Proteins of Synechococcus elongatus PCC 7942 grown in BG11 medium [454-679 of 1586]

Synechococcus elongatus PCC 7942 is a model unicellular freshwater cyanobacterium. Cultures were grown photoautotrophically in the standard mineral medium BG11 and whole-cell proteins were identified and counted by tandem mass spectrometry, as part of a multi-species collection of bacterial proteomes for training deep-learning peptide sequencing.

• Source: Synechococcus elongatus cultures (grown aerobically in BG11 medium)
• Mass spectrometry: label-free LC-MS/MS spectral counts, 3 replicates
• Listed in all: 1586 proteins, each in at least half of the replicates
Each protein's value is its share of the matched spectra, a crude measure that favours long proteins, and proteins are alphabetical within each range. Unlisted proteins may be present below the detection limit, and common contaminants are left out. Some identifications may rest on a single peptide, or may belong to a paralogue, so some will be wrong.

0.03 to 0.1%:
• accA Acetyl-coenzyme A carboxylase carboxyl transferase subunit alpha
• accB Biotin carboxyl carrier protein
• acsF Magnesium-protoporphyrin IX monomethyl ester [oxidative] cyclase
• aldA Aldehyde dehydrogenase
• anmK Anhydro-N-acetylmuramic acid kinase
• atpF ATP synthase subunit b
• atpF2 ATP synthase subunit b'
• atpH ATP synthase subunit delta
• carA Carbamoyl phosphate synthase small chain
• ccmO Carboxysome assembly protein CcmO
• ccmP Carboxysome shell protein CcmP
• clpP2 ATP-dependent Clp protease proteolytic subunit 2
• clpX ATP-dependent Clp protease ATP-binding subunit ClpX
• coaD Phosphopantetheine adenylyltransferase
• cpcT Chromophore lyase CpcT/CpeT
• cysA Sulfate/thiosulfate import ATP-binding protein CysA
• dapA 4-hydroxy-tetrahydrodipicolinate synthase
• dapB 4-hydroxy-tetrahydrodipicolinate reductase
• ddl D-alanine--D-alanine ligase
• dnaJ Chaperone protein DnaJ
• dps DNA protection during starvation protein
• dxr 1-deoxy-D-xylulose 5-phosphate reductoisomerase
• ffh Signal recognition particle protein
• glyQ Glycine--tRNA ligase alpha subunit
• gmd GDP-mannose 4,6-dehydratase
• gpmI 2,3-bisphosphoglycerate-independent phosphoglycerate mutase
• hemF Oxygen-dependent coproporphyrinogen-III oxidase
• hemH Ferrochelatase
• hisC Histidinol-phosphate aminotransferase
• hisF Imidazole glycerol phosphate synthase subunit HisF
• hisI Histidine biosynthesis bifunctional protein HisIE
• hisS Histidine--tRNA ligase
• kdsA 2-dehydro-3-deoxyphosphooctonate aldolase
• labA Low amplitude and bright protein LabA
• leu1 2-isopropylmalate synthase
• lpxC UDP-3-O-[3-hydroxymyristoyl] N-acetylglucosamine deacetylase
• lysA Diaminopimelate decarboxylase
• mcdA Maintenance of carboxysome distribution protein A
• mfd Transcription-repair-coupling factor
• murA UDP-N-acetylglucosamine 1-carboxyvinyltransferase
• murD UDP-N-acetylmuramoylalanine--D-glutamate ligase
• murQ N-acetylmuramic acid 6-phosphate etherase
• mut3D Uncharacterized protein mut3D
• nadA Quinolinate synthase
• nblB PBS lyase HEAT-like repeat
• ndhA NAD(P)H-quinone oxidoreductase subunit 1
• ndhJ NAD(P)H-quinone oxidoreductase subunit J
• nrtC Nitrate import ATP-binding protein NrtC
• nusB Transcription antitermination protein NusB
• obg GTPase Obg
• pacS Probable copper-transporting ATPase PacS
• pdxJ Pyridoxine 5'-phosphate synthase
• petC Cytochrome b6-f complex iron-sulfur subunit
• petJ Cytochrome c6
• plsX Phosphate acyltransferase
• prfC Peptide chain release factor 3
• prs Ribose-phosphate pyrophosphokinase
• psaA Photosystem I P700 chlorophyll a apoprotein A1
• psb27 Photosystem II lipoprotein Psb27
• pstB Phosphate import ATP-binding protein PstB
• pur6 N5-carboxyaminoimidazole ribonucleotide mutase
• purU Formyltetrahydrofolate deformylase
• pyrD Dihydroorotate dehydrogenase (quinone)
• pyrE Orotate phosphoribosyltransferase
• raf1 RuBisCO accumulation factor 1
• rbcR A LysR family protein
• ribBA Riboflavin biosynthesis protein RibBA
• ribH 6,7-dimethyl-8-ribityllumazine synthase
• rplO Large ribosomal subunit protein uL15
• rplT Large ribosomal subunit protein bL20
• rplV Large ribosomal subunit protein uL22
• rpmA Large ribosomal subunit protein bL27
• rpmE Large ribosomal subunit protein bL31
• rpoZ DNA-directed RNA polymerase subunit omega
• rpsI 30S ribosomal protein S9
• rsfS Ribosomal silencing factor RsfS
• SEA0029 Branched-chain amino-acid ABC transport system periplasmic binding protein
• SEA0049 Cell division inhibitor
• SEF0013 Glutathione peroxidase
• sek0020 Putative NifU-like protein
• sek0024 30S ribosomal protein S14
• sigA1 RNA polymerase sigma factor SigA1
• smtA Metallothionein
• surE 5'-nucleotidase SurE
• Synpcc7942_0015 PKHD-type hydroxylase Synpcc7942_0015
• Synpcc7942_0050 Glycosyltransferase
• Synpcc7942_0071 Pleiotropic regulatory protein-like
• Synpcc7942_0077 Transcriptional regulator, XRE family
• Synpcc7942_0090 Transcriptional regulator, GntR family
• Synpcc7942_0112 Deoxyribodipyrimidine photo-lyase type I
• Synpcc7942_0151 Response regulator receiver modulated diguanylate cyclase
• Synpcc7942_0166 Asparaginase
• Synpcc7942_0194 DNA polymerase I
• Synpcc7942_0198 Type 2 NADH dehydrogenase
• Synpcc7942_0245 Glyceraldehyde-3-phosphate dehydrogenase
• Synpcc7942_0256 Peptidase M20D, amidohydrolase
• Synpcc7942_0301 Single-stranded DNA-binding protein
• Synpcc7942_0325 Phycobilisome 7.8 kDa linker polypeptide, allophycocyanin-associated, core
• Synpcc7942_0369 Putative flavin-containing monoamine oxidase
• Synpcc7942_0418 DUF1257 domain-containing protein
• Synpcc7942_0420 PGM1 C-terminal domain-containing protein
• Synpcc7942_0439 Magnesium protoporphyrin O-methyltransferase
• Synpcc7942_0485 Phosphoglycerate mutase
• Synpcc7942_0486 Dihydroorotase
• Synpcc7942_0528 Lipopolysaccharide biosynthesis proteins LPS
• Synpcc7942_0543 NADPH-dependent FMN reductase-like domain-containing protein
• Synpcc7942_0567 FAD-binding PCMH-type domain-containing protein
• Synpcc7942_0594 Xaa-Pro dipeptidyl-peptidase C-terminal domain-containing protein
• Synpcc7942_0600 Serine/threonine protein kinase
• Synpcc7942_0604 Ribulose-phosphate 3-epimerase
• Synpcc7942_0614 DUF3352 domain-containing protein
• Synpcc7942_0620 Outer membrane protein
• Synpcc7942_0625 Single-stranded nucleic acid binding R3H
• Synpcc7942_0650 N-acetyltransferase domain-containing protein
• Synpcc7942_0759 Uncharacterized protein
• Synpcc7942_0762 Antitoxin SocA-like Panacea domain-containing protein
• Synpcc7942_0770 5'-nucleotidase
• Synpcc7942_0781 Phosphoenolpyruvate synthase
• Synpcc7942_0805 Metallo-beta-lactamase domain-containing protein
• Synpcc7942_0826 Beta-lactamase class A catalytic domain-containing protein
• Synpcc7942_0847 Twitching motility protein
• Synpcc7942_0882 Peptidase S16, lon-like
• Synpcc7942_0923 Methylthioadenosine phosphorylase
• Synpcc7942_0928 Outer envelope membrane protein
• Synpcc7942_0931 Acyl-[acyl-carrier-protein]--UDP-N-acetylglucosamine O-acyltransferase
• Synpcc7942_0956 CobW C-terminal domain-containing protein
• Synpcc7942_0972 YjgF-like protein
• Synpcc7942_1001 Aspartokinase
• Synpcc7942_1032 Circularly permuted ATP-grasp type 2 domain-containing protein
• Synpcc7942_1039 Uncharacterized protein
• Synpcc7942_1044 Thymidylate synthase complementing protein ThyX
• Synpcc7942_1059 DUF1517 domain-containing protein
• Synpcc7942_1081 TrkA family potassium uptake protein
• Synpcc7942_1106 DUF1817 domain-containing protein
• Synpcc7942_1131 Ferredoxin-thioredoxin reductase variable subunit
• Synpcc7942_1158 Diguanylate cyclase/phosphodiesterase with PAS/PAC and GAF sensor(S)
• Synpcc7942_1246 Carotene isomerase
• Synpcc7942_1253 Gas vesicle protein
• Synpcc7942_1262 Uncharacterized FAD-dependent dehydrogenase
• Synpcc7942_1263 N6-adenine-specific DNA methylase-like
• Synpcc7942_1294 Serine/threonine protein kinase
• Synpcc7942_1361 Pentapeptide repeat
• Synpcc7942_1377 Metal dependent phosphohydrolase
• Synpcc7942_1406 ABC-type quaternary amine transporter
• Synpcc7942_1456 Malonyl CoA-acyl carrier protein transacylase
• Synpcc7942_1464 Probable porin
• Synpcc7942_1511 Coenzyme Q-binding protein COQ10 START domain-containing protein
• Synpcc7942_1574 Probable glucosidase
• Synpcc7942_1608 Mannose-1-phosphate guanylyltransferase (GDP)
• Synpcc7942_1612 Pyridine nucleotide transhydrogenase alpha subunit
• Synpcc7942_1621 Elongator protein 3/MiaB/NifB
• Synpcc7942_1635 Probable porin major outer membrane protein
• Synpcc7942_1636 4a-hydroxytetrahydrobiopterin dehydratase
• Synpcc7942_1643 Diguanylate cyclase with GAF sensor
• Synpcc7942_1653 Glycerol dehydrogenase
• Synpcc7942_1665 Probable oxidoreductase
• Synpcc7942_1696 Pirin-like
• Synpcc7942_1701 TIGR04376 family protein
• Synpcc7942_1703 Putative alpha-mannosidase
• Synpcc7942_1735 Iron-regulated ABC transporter membrane component SufB
• Synpcc7942_1747 NADP-dependent oxidoreductase domain-containing protein
• Synpcc7942_1773 Uncharacterized protein
• Synpcc7942_1775 Phosphate starvation-induced protein
• Synpcc7942_1781 Uncharacterized protein
• Synpcc7942_1782 L-threonine synthase
• Synpcc7942_1789 Heat shock protein DnaJ-like
• Synpcc7942_1793 Thioredoxin
• Synpcc7942_1794 Aminotransferase
• Synpcc7942_1826 mRNA-binding protein
• Synpcc7942_1841 UDP-N-acetylmuramoyl-tripeptide--D-alanyl-D-alanine ligase
• Synpcc7942_1860 Two component transcriptional regulator, LuxR family
• Synpcc7942_1869 Probable cation efflux system protein
• Synpcc7942_1870 Secretion protein HlyD
• Synpcc7942_1871 YHS domain protein
• Synpcc7942_1900 dCTP deaminase
• Synpcc7942_1932 DUF4330 domain-containing protein
• Synpcc7942_1934 D-alanyl-D-alanine carboxypeptidase/D-alanyl-D-alanine-endopeptidase
• Synpcc7942_1969 Transcriptional regulator AbrB
• Synpcc7942_1972 TPR repeat
• Synpcc7942_1973 Mannose-1-phosphate guanyltransferase
• Synpcc7942_1999 RNA-binding region RNP-1
• Synpcc7942_2009 Nuclease SbcCD subunit C
• Synpcc7942_2015 Ycf66-like protein
• Synpcc7942_2033 Methyltransferase type 11 domain-containing protein
• Synpcc7942_2034 Glycosyltransferase family 28 N-terminal domain-containing protein
• Synpcc7942_2069 Fimbrial assembly protein PilC-like
• Synpcc7942_2085 Probable anion transporting ATPase
• Synpcc7942_2099 dTDP-4-dehydrorhamnose reductase
• Synpcc7942_2101 Glucose-1-phosphate thymidylyltransferase
• Synpcc7942_2145 CN hydrolase domain-containing protein
• Synpcc7942_2168 DNA helicase
• Synpcc7942_2253 Glutamate--cysteine ligase, putative
• Synpcc7942_2258 Aminotransferase
• Synpcc7942_2271 ADP-ribose pyrophosphatase
• Synpcc7942_2281 Uncharacterized protein
• Synpcc7942_2282 GAF sensor signal transduction histidine kinase
• Synpcc7942_2306 Heat shock protein DnaJ-like
• Synpcc7942_2307 HNH nuclease domain-containing protein
• Synpcc7942_2311 Nuclear transport factor 2 family protein
• Synpcc7942_2326 SIMPL domain-containing protein
• Synpcc7942_2329 Metal dependent phosphohydrolase
• Synpcc7942_2330 C-terminal processing peptidase-2. Serine peptidase. MEROPS family S41A
• Synpcc7942_2339 RfaE bifunctional protein, domain I
• Synpcc7942_2366 Nif11 domain-containing protein
• Synpcc7942_2369 Hydrophobe/amphiphile efflux-1 HAE1
• Synpcc7942_2384 Pyruvate-flavodoxin oxidoreductase
• Synpcc7942_2395 Uncharacterized protein
• Synpcc7942_2397 DUF3727 domain-containing protein
• Synpcc7942_2403 DUF2470 domain-containing protein
• Synpcc7942_2408 Uncharacterized protein
• Synpcc7942_2410 Adenosine deaminase
• Synpcc7942_2412 SPFH domain, Band 7 family protein
• Synpcc7942_2435 SAM-dependent methyltransferase
• Synpcc7942_2451 Putative type IV pilus assembly protein PilO
• Synpcc7942_2452 Tfp pilus assembly protein PilN-like
• Synpcc7942_2456 DUF4335 domain-containing protein
• Synpcc7942_2469 Uncharacterized protein
• Synpcc7942_2539 Thioredoxin domain-containing protein
• Synpcc7942_2545 L-aspartate aminotransferase
• Synpcc7942_2562 Aluminum resistance protein-like
• Synpcc7942_B2642 Putative zinc-binding oxidoreductase
• synR SynR
• tpiA Triosephosphate isomerase
• trpS Tryptophan--tRNA ligase
• uvrA UvrABC system protein A
• ydiU Protein nucleotidyltransferase YdiU